Amino acid transporter (Eaat1), Drosophila melanogaster

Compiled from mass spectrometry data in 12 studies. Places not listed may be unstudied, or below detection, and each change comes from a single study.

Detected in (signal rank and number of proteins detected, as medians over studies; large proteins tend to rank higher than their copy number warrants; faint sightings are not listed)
- head | #320 of 5300 (3 studies, 140 to 340)
- whole body | #560 of 3100 (3 studies, 410 to 1300)
- flight muscle | #1000 of 2200 (1 study)
- female reproductive tract | #1100 of 1700 (1 study)

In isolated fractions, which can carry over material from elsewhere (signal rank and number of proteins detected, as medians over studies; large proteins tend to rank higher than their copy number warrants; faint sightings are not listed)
- brain, mitochondria | #160 of 2000 (1 study)

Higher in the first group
- POLγ exonuclease-deficient mtDNA mutator vs tamas wild-type control, in fat body of third instar Drosophila melanogaster larvae: 3.3-fold (n=4)
- POLγ exonuclease-deficient mtDNA mutator vs tamas wild-type control, in whole third instar Drosophila melanogaster larvae: 1.8-fold (n=4)

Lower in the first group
- P. entomophila infection (16 h) vs uninfected, in dissected guts of adult female Drosophila melanogaster: 1.7-fold (n=5)
- salm knockdown vs wild type, in indirect flight muscles of adult Drosophila melanogaster: 2-fold (n=2)
- heterozygous dilp1 mutation vs mtDNA mutator alone, in whole third instar Drosophila melanogaster larvae: 1.7-fold (n=4)

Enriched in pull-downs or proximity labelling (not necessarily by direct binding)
- Sickie co-immunoprecipitation vs mCherry control, in co-immunoprecipitates from Drosophila melanogaster tissue: quantified only in Sickie pull-down (n=3)